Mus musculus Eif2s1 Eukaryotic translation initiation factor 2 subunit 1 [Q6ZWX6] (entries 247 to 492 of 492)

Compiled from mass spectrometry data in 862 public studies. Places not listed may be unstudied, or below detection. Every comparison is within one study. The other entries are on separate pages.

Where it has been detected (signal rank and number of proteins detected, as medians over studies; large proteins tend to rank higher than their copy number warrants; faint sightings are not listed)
- retina [rank 720 of 3100 (15 studies, middle half 660 to 810)]
- lung [rank 920 of 5000 (21 studies, middle half 710 to 1100)]
- kidney [rank 930 of 5100 (26 studies, middle half 780 to 1100)]
- left ventricle [rank 900 of 4800 (5 studies, 720 to 1300)]
- splenic CD4+ T cells [rank 540 of 1700 (1 study)]
- subcutaneous white adipose tissue [rank 1000 of 6100 (3 studies, 770 to 1300)]
- glomerular endothelial cells [rank 830 of 4000 (1 study)]
- intestine [rank 1000 of 6000 (4 studies, 640 to 1600)]
- thalamus [rank 1300 of 8800 (1 study)]
- right ventricle [rank 940 of 4900 (3 studies, 730 to 940)]
- colonic mucus [rank 520 of 1500 (1 study)]
- J774A.1 cells (Mus musculus with Mycobacterium smegmatis) [rank 260 of 390 (1 study)]
- gastric epithelial cells [rank 890 of 4400 (1 study)]
- type II pneumocytes [rank 550 of 1600 (1 study)]
- saliva [rank 720 of 2700 (1 study)]
- epididymal white adipose tissue [rank 960 of 4800 (5 studies, 670 to 1300)]
- prostate [rank 780 of 3100 (2 studies, 680 to 880)]
- astrocytes [rank 1200 of 6800 (2 studies, 800 to 1600)]
- heart left ventricle [rank 860 of 3500 (6 studies, 510 to 1100)]
- heart [rank 890 of 3700 (33 studies, middle half 770 to 1200)]
- forebrain [rank 1000 of 4700 (2 studies, 890 to 1100)]
- hepatocytes [rank 1100 of 5300 (4 studies, 840 to 1700)]
- hippocampal CA pyramidal cell layer [rank 920 of 3800 (1 study)]
- nucleus accumbens [rank 1100 of 5400 (1 study)]
- cone photoreceptors [rank 510 of 1100 (1 study)]
- intestinal crypts [rank 940 of 3800 (2 studies, 860 to 1000)]
- aorta [rank 980 of 4000 (4 studies, 940 to 1200)]
- cultured hippocampal neurons [rank 1000 of 4400 (1 study)]
- colon epithelial cells [rank 1100 of 4700 (5 studies, 250 to 1400)]
- primary hepatocytes [rank 1100 of 4900 (2 studies, 630 to 1600)]
- liver-recruited macrophages [rank 1100 of 4600 (1 study)]
- cerebellum [rank 980 of 3600 (11 studies, middle half 830 to 1100)]
- pulmonary artery smooth muscle cells [rank 770 of 2200 (1 study)]
- gastrocnemius muscle [rank 900 of 3100 (6 studies, 830 to 1300)]
- brainstem [rank 1200 of 5000 (2 studies, 880 to 1400)]
- cornea [rank 520 of 1000 (2 studies, 450 to 600)]
- circle of Willis [rank 1100 of 4000 (1 study)]
- dentate gyrus granule cell layer [rank 1000 of 3700 (1 study)]
- mixed forebrain culture [rank 980 of 3300 (1 study)]
- colon crypt stem cells [rank 680 of 1600 (1 study)]
- EpH4 cells [rank 730 of 1800 (1 study)]
- liver endothelial cells [rank 1100 of 4100 (1 study)]
- striatum [rank 1300 of 5400 (8 studies, middle half 1100 to 1700)]
- ileum [rank 700 of 1600 (3 studies, 560 to 940)]
- brain [rank 1200 of 4700 (44 studies, middle half 1000 to 1400)]
- ileum (Mus musculus with Schistosoma mansoni) [rank 590 of 1100 (1 study)]
- olfactory bulb [rank 1100 of 3600 (3 studies, 940 to 2400)]
- lineage-negative bone marrow cells [rank 1200 of 4000 (1 study)]
- MIN6 cells [rank 1400 of 5600 (2 studies, 710 to 2000)]
- frontal cortex [rank 1300 of 5400 (2 studies, 890 to 1800)]
- spinal cord [rank 1100 of 3300 (5 studies, 910 to 1200)]
- abscess interface (Mus musculus with Staphylococcus aureus) [rank 860 of 2200 (1 study)]
- brain endothelial cells [rank 1200 of 4300 (5 studies, 1000 to 1600)]
- triceps brachii muscle [rank 830 of 2000 (1 study)]
- cardiomyocytes [rank 1200 of 3900 (2 studies, 980 to 1400)]
- small mesenteric artery [rank 620 of 1100 (1 study)]
- soleus muscle [rank 1300 of 4500 (6 studies, 840 to 1500)]
- quadriceps muscle [rank 1100 of 3100 (3 studies, 620 to 1200)]
- colon absorptive progenitor cells [rank 790 of 1600 (1 study)]
- dentate gyrus [rank 1200 of 3800 (2 studies, 770 to 1600)]
- suprachiasmatic nucleus [rank 760 of 1500 (1 study)]
- hippocampus [rank 1300 of 4300 (41 studies, middle half 1100 to 1400)]
- cochlea [rank 760 of 1500 (1 study)]
- aortic arch [rank 870 of 1900 (2 studies, 790 to 960)]
- cerebral cortex [rank 1300 of 4500 (15 studies, middle half 920 to 1600)]
- cecal contents (microbial community with Mus musculus) [rank 860 of 1800 (1 study)]
- ventral tegmental area [rank 1200 of 3200 (1 study)]
- monocytic MDSCs [rank 890 of 1900 (1 study)]
- kidney (Mus musculus with Mouse kidney parvovirus) [rank 940 of 2100 (1 study)]
- corpus callosum [rank 1500 of 5100 (2 studies, 1100 to 1900)]
- synovial fluid [rank 920 of 2000 (1 study)]
- tibialis anterior muscle [rank 930 of 2000 (3 studies, 880 to 1000)]
- aortic root [rank 1000 of 2400 (1 study)]
- blood plasma [rank 890 of 1700 (2 studies, 720 to 1000)]
- sperm [rank 1400 of 4600 (2 studies, 1400 to 1500)]
- middle cerebral artery [rank 700 of 1100 (1 study)]
- cortex [rank 1400 of 4200 (3 studies, 1200 to 3200)]
- superior mesenteric artery [rank 1100 of 2400 (1 study)]
- hypothalamus [rank 1500 of 3900 (9 studies, middle half 1100 to 1600)]
- rectus femoris muscle [rank 1200 of 2700 (1 study)]
- kidney abscess (Mus musculus with Staphylococcus aureus) [rank 1100 of 2100 (1 study)]
- colon enterocytes [rank 980 of 1500 (1 study)]
- muscle-tendon junction [rank 1500 of 3400 (1 study)]
- hippocampal slice culture [rank 1100 of 1800 (1 study)]
- tendon [rank 1400 of 3000 (2 studies, 1400 to 1500)]
- cerebrospinal fluid [rank 1400 of 2800 (1 study)]
- kidney cortex [rank 1100 of 1700 (1 study)]
- heart infarct border zone [rank 1500 of 2900 (1 study)]
- Purkinje cells [rank 1500 of 2600 (1 study)]
- dorsal root ganglion macrophages [rank 1300 of 1900 (1 study)]

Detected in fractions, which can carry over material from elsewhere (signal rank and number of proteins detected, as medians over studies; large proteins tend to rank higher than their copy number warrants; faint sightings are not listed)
- embryonic fibroblasts, chromatin gradient fraction 5 [rank 27 of 570 (1 study)]
- embryonic fibroblasts, chromatin gradient fraction 4 [rank 63 of 1900 (1 study)]
- J774 macrophages, light membranes [rank 110 of 3100 (1 study)]
- small intestinal epithelial cells, cytosol [rank 210 of 4900 (1 study)]
- blood plasma, extracellular vesicles [rank 120 of 1500 (1 study)]
- embryonic fibroblasts, chromatin gradient fraction 3 [rank 100 of 990 (1 study)]
- stem cells, chromatin [rank 220 of 4300 (1 study)]
- embryonic stem cells, ribosome-associated proteins [rank 90 of 730 (1 study)]
- embryonic stem cells, nuclear extract [rank 210 of 3200 (2 studies, 110 to 310)]
- neocortex, 80S ribosomes [rank 180 of 2200 (1 study)]
- embryonic stem cells, cytosol [rank 220 of 3300 (1 study)]
- bone marrow, cytoplasm [rank 330 of 7300 (1 study)]
- mesothelial cells, cytosol [rank 250 of 4200 (1 study)]
- macrophages, ribosomes [rank 150 of 1400 (1 study)]
- embryonic stem cells, ribosome pellet [rank 110 of 730 (1 study)]
- embryonic fibroblasts, membranes [rank 280 of 3700 (1 study)]
- liver, extracellular vesicles [rank 170 of 1400 (1 study)]
- hepatic stellate cells, cytosol [rank 260 of 3100 (1 study)]
- pancreas, soluble fraction [rank 310 of 4000 (1 study)]
- C2C12 cells, cytoplasm [rank 410 of 6900 (1 study)]
- E0771 LM2 cells, plasma membrane [rank 280 of 3300 (1 study)]
- GT1-7 cells, light organelle pellet [rank 290 of 3500 (1 study)]
- MC38 cells, culture medium [rank 240 of 1800 (1 study)]
- frontal cortex, synaptosomes [rank 310 of 3000 (1 study)]
- embryonic stem cells, nucleus [rank 430 of 5400 (2 studies, 200 to 660)]
- neocortex, polysomes [rank 260 of 2000 (1 study)]
- embryonic fibroblasts, cytoplasm [rank 280 of 2000 (1 study)]
- bone marrow neutrophils, neutrophil extracellular traps (Mus musculus with SFTS virus) [rank 440 of 4200 (1 study)]
- brain microvessels, microvascular fragments [rank 670 of 9100 (1 study)]
- astrocytes, culture medium [rank 420 of 3400 (1 study)]
- pancreatic cancer cells, culture medium [rank 380 of 2800 (1 study)]
- Renca cells, extracellular vesicles [rank 220 of 840 (1 study)]
- embryonic fibroblasts, chromatin gradient fraction 2 [rank 340 of 1900 (1 study)]
- primary myoblasts, cytoplasm [rank 480 of 3800 (1 study)]
- embryonic fibroblasts, culture medium [rank 370 of 2300 (2 studies, 190 to 550)]
- SCLC cells, extracellular vesicles [rank 380 of 2300 (1 study)]
- cancer-associated fibroblasts, culture medium [rank 470 of 3400 (1 study)]
- MC3T3-E1 cells, matrix vesicles [rank 330 of 1600 (1 study)]
- gastrocnemius muscle, soluble fraction [rank 530 of 4300 (1 study)]
- MH-S cells, extracellular vesicles [rank 540 of 4300 (1 study)]
- GT1-7 cells, mitochondria [rank 500 of 3400 (1 study)]
- bone marrow neutrophils, neutrophil extracellular traps [rank 590 of 4600 (1 study)]
- primary hepatocytes, culture medium [rank 460 of 2900 (1 study)]
- cortical cultures, culture medium (Mus musculus with Human alphaherpesvirus 1) [rank 440 of 2600 (1 study)]
- hepatocytes, culture medium [rank 320 of 1400 (1 study)]
- testis, 80S ribosomes [rank 330 of 1400 (1 study)]
- embryonic stem cells, chromatin [rank 560 of 3900 (4 studies, 480 to 600)]
- small intestinal epithelial cells, membranes [rank 720 of 6400 (1 study)]
- heart left ventricle, soluble fraction [rank 560 of 3800 (1 study)]
- liver, cytoplasm [rank 740 of 6600 (1 study)]
- cortical neuron soma, soma [rank 700 of 5800 (1 study)]
- cortical neurons, membranes [rank 420 of 2100 (1 study)]
- liver, membranes [rank 560 of 3500 (1 study)]
- TKE2 cells, extracellular vesicles [rank 340 of 1200 (1 study)]
- liver, post-nuclear supernatant [rank 610 of 3800 (1 study)]
- brain endothelial cells, culture medium [rank 460 of 2000 (1 study)]
- leptotene/zygotene spermatocytes, chromatin [rank 420 of 1700 (1 study)]
- retina photoreceptor segments, photoreceptor segments [rank 590 of 3000 (1 study)]
- B16-F10 cells, protein aggregates [rank 400 of 1400 (1 study)]
- pluripotent stem cells, chromatin [rank 810 of 5600 (1 study)]
- cortical cultures, culture medium [rank 540 of 2500 (1 study)]
- gonadal white adipocytes, culture medium [rank 910 of 6900 (1 study)]
- retina outer nuclear layer, outer nuclear layer [rank 620 of 3200 (1 study)]
- T-cell blasts, T-cell immunological synaptosomes [rank 670 of 3300 (1 study)]
- dermal microvascular endothelial cells, extracellular vesicles [rank 680 of 3300 (1 study)]
- iKras PDAC cells, OOPS organic phase [rank 620 of 2800 (1 study)]
- epiblast stem cells, chromatin [rank 740 of 4000 (1 study)]
- pachytene/diplotene/diakinesis spermatocytes, chromatin [rank 540 of 2000 (1 study)]
- intestinal organoids, mitochondria [rank 620 of 2700 (1 study)]
- cerebral cortex, cytosol [rank 1100 of 8200 (1 study)]
- liver, nucleus [rank 640 of 2800 (1 study)]
- hippocampus, cytosol [rank 1100 of 7800 (1 study)]
- 9091 pancreatic cancer cells, culture medium [rank 660 of 2700 (1 study)]
- bone marrow-derived dendritic cells, phagosomes [rank 610 of 2300 (1 study)]
- early differentiated embryonic stem cells, chromatin [rank 860 of 4200 (1 study)]
- heart, decellularized extracellular matrix [rank 700 of 2600 (1 study)]
- brown adipose tissue, mitochondria [rank 900 of 4300 (1 study)]
- C2C12 cells, nucleus [rank 1000 of 5800 (1 study)]
- T-cell blasts, exosomes [rank 770 of 3100 (1 study)]
- hepatic stellate cells, membranes [rank 860 of 3900 (1 study)]
- bone marrow, membranes [rank 1300 of 8500 (1 study)]
- heart, membranes [rank 890 of 3800 (2 studies, 680 to 1100)]
- brain, nucleus [rank 810 of 3100 (1 study)]
- skeletal muscle, soluble fraction [rank 810 of 3100 (1 study)]
- embryonic stem cells, mitotic chromosomes [rank 830 of 3100 (1 study)]
- inferior colliculus, synaptosome-enriched P2 fraction [rank 1000 of 4700 (1 study)]
- cortical neuron neurites, neurites [rank 1000 of 4500 (1 study)]
- heart, mitochondria [rank 860 of 3000 (1 study)]
- lung, nuclear extract [rank 1400 of 7400 (1 study)]
- hippocampus, synaptosomes [rank 1200 of 5600 (2 studies, 330 to 2100)]
- mesothelial cells, membranes [rank 1300 of 6000 (1 study)]
- cerebral cortex, synaptoneurosomes [rank 1600 of 8600 (1 study)]
- liver, nuclear extract [rank 1400 of 6500 (1 study)]
- lung, extracellular vesicles [rank 1000 of 3600 (1 study)]
- kidney, nuclear extract [rank 1700 of 7200 (1 study)]
- cerebral cortex, synaptosomes [rank 2200 of 8100 (1 study)]

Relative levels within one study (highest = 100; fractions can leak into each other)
- liver 100, kidney 58, brain 54
- thymus 100, spleen 67, lung 14, kidney 1
- BV-2 cells 100, cultured microglia 47, microglia 36
- liver 100, kidney 71, brain 52
- bone marrow 100, spleen 82, small intestine 60, large intestine 58, down to lung 40
- fractions of neural stem cells: cytosol 100, whole 56, nucleus 29
- fractions of 4T1 cells: 2800 g pellet 100, large extracellular vesicles 62, blebbisomes 42, small extracellular vesicles 22, down to motile vesicles 11

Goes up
- primary B cells from mouse lymph nodes, activated in culture | LPS + IL-4 stimulation vs naive | 2.3x (n=3)
- primary B cells from mouse lymph nodes | activated vs naive | 3x (n=3)
- CD19+ B cells sorted from lymph nodes of adult C57BL/6 mice | LPS and IL-4 (24 h) vs naive | 2.4x (n=3)
- B cells purified from lymph nodes of adult C57BL/6 mice | anti-CD40 (40 h) vs naive | 1.7x (n=3)
- B cells purified from lymph nodes of adult C57BL/6 mice | anti-CD40 + IL-4 (40 h) vs naive | 1.8x (n=3)
- B cells purified from lymph nodes of adult C57BL/6 mice | anti-IgM (40 h) vs naive | 2.5x (n=3)
- B cells purified from lymph nodes of adult C57BL/6 mice | anti-IgM + anti-CD40 (40 h) vs naive | 2.8x (n=3); this study has 2 more such comparisons
- blastocysts from C57BL/6J female x PWK/PhJ male mice, cultured in vitro from 8-cell embryos vs full-grown oocytes of C57BL/6J female mice | blastocyst vs full-grown oocyte | 1.5x (n=2)
- CD8+ T cells from wild-type mice | CD3/CD28 stimulation for 48 h vs not stimulated, Foxk1 knockout | 1.7x (n=4)
- mouse embryonic fibroblasts and early iPSC colonies during reprogramming with Yamanaka factors | day 3 vs day 0 of reprogramming, wild-type | 1.5x (n=3)
- ribosome-associated proteins enriched by RAPIDASH from mouse E14 embryonic stem cells vs ribosome-containing sucrose cushion pellet from mouse E14 embryonic stem cells | RAPIDASH eluate vs sucrose cushion pellet | 1.4x (n=3)
- hearts of 26-day-old Bud23 fl/fl mice | Bud23 knockout (Mck-Cre) vs Cre-negative littermate control | 2.2x (n=3)
- heart tissue of mice | heterozygous Chchd10 mutant knock-in vs wild type | 1.5x (n=4)
- heart of young mice | cardiac-specific Cox10 knockout vs wild type | 1.3x (n=5)
- naive CD4+ T cells purified from spleens of mice | 24 h activation with anti-CD3/CD28 vs resting, young mice | 1.7x (n=3)
- phagosomes isolated from RAW264.7 mouse macrophages | IFN-γ activation vs resting | 2.2x (n=3)
- flow-sorted splenic CD4+ T cells from Plasmodium chabaudi-infected mice at day 6 of infection | activated (CD11a-positive) vs control (CD11a-negative) CD4+ T cells, in P2rx7 knockout mice | 1.6x (n=3)

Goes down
- secreted proteins in concentrated culture supernatant of mouse 9091 pancreatic cancer cells | trametinib plus nintedanib (7 days) vs untreated | 1.5x (n=3)
- brain of C57BL/6J mice | 4 weeks vs 1 week of age | 1.6x (n=9)
- brown adipose tissue of mice | 12 weeks high-fat diet vs chow diet, in wild type | 1.5x (n=4)
- EpCAM+ colonic epithelial cells sorted from distal colon of C57BL/6 mice | wild-type C. rodentium-attached cells (6 dpi) vs uninfected | 1.3x (n=3)
- EpCAM+ colonic epithelial cells sorted from distal colon of C57BL/6 mice | CRM12 C. rodentium-attached cells (6 dpi) vs uninfected | 1.4x (n=3)
- neutrophils differentiated from mouse Hoxb8 cells for 4 days vs mouse Hoxb8 cell-derived progenitors, before differentiation | day 4 neutrophils vs day 0 progenitors, control cells | 2.1x (n=3)
- mouse MH22a hepatoma cells | tirapazamine-resistant subline (kept in 5 µM tirapazamine) vs parental line | 1.3x (n=3)
- back skin of mice | old vs young | 1.4x (n=4)

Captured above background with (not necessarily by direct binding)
- streptavidin pull-downs of biotinylated proteins from cultured mouse embryonic cortical neurons | Myc-BirA*-TRIM67 deltaRING pull-down vs Myc-BirA* alone | 2x (n=2)
- streptavidin pull-downs of nuclear lysates from mouse embryonic stem cells expressing BASU-tagged constructs | CBX7-TAF3 dual reader-BASU pull-down vs nuclear BASU alone | 2.2x (n=4)
- EU-RNA click-chemistry pull-downs from mouse embryonic stem cells | EU-labelled vs no-EU control, 0 h of NANOG degradation | quantified only in EU 0 h (n=3)
- EU-RNA click-chemistry pull-downs from mouse embryonic stem cells | EU-labelled vs no-EU control, 2 h of NANOG degradation | quantified only in EU 2 h (n=3)
- streptavidin pull-downs from mouse embryonic stem cells | ADNP-Avi-3xFLAG pull-down vs untagged control | 2.2x (n=3)
- streptavidin pull-downs from mouse embryonic stem cells | ADNP2-Avi-3xFLAG pull-down vs untagged control | 2.5x (n=3)
- anti-FLAG pull-downs from hearts of adult mice | FLAG-MTFP1 pull-down vs wild type control pull-down | 2.9x (n=4)
- streptavidin pull-downs from mouse N2a cells stably expressing myc-APEX2-CCNF | APEX2-CCNF biotinylation with biotin-phenol vs without biotin-phenol | 2.3x (n=3)
- antibody-guided proximity-labeling pull-downs from mouse RAW264.7 macrophage cells | SSBP1 antibody vs PABPC1 antibody | 3.2x (n=3)
- nucleic acid affinity pull-downs from lysates of mouse RAW 264.7 macrophages | poly(A:U) vs poly(U) | 8x (n=4)
- sciatic nerve axoplasm of mice, pulled down with biotinylated RNA | B2 SINE 5' fragment RNA pull-down vs biotin-only pull-down | 3.3x (n=3)
- sciatic nerve axoplasm of mice, pulled down with biotinylated RNA | B2 SINE 3' fragment RNA pull-down vs biotin-only pull-down | 2.5x (n=3)

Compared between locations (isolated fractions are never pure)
- extracellular vesicles from mouse 4T1 breast cancer cells | MoVes vs small EVs | 1.7x lower (n=3)
- extracellular vesicles from mouse 4T1 breast cancer cells | MoVes vs large EVs | 6.1x lower (n=3)
- Mus musculus | dorsal spinal cord vs dorsal root ganglia | 1.9x lower (n=6)
- Mus musculus | kidney vs brain | 1.3x higher (n=2)
- Mus musculus nuclear extract | kidney vs liver, ZT7 | 1.7x lower (n=3)
- Mus musculus | abscess vs cortex, 4 days post infection | 2.4x higher (n=3)
- Mus musculus | liver vs brain | 1.9x higher (n=2)
- Mus musculus | lung vs kidney | 7.6x higher (n=3)
- Mus musculus nuclear extract | lung vs liver, ZT7 | 1.7x lower (n=3)
- mouse neural stem cells | nucleus vs whole cell input | 1.9x lower (n=4)
- mouse neural stem cells | nucleus vs cytosol | 3.2x lower (n=4)
- Mus musculus T-cell blasts | TIS vs parental cell lysate | 2.6x lower (n=3)
- Mus musculus T-cell blasts | exosomes vs parental cell lysate | 2.4x lower (n=3)
- Mus musculus T-cell blasts | TIS vs parental cell lysate | 1.9x lower (n=3)

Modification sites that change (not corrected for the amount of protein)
- Y82 phosphorylation (Q6ZWX6): mouse NMuMG mammary epithelial cells stably expressing the indicated construct | Fgfr2 lacking exon 18 fused to Bicc1 vs full-length Fgfr2 fused to Bicc1 | 3.2x higher (n=3)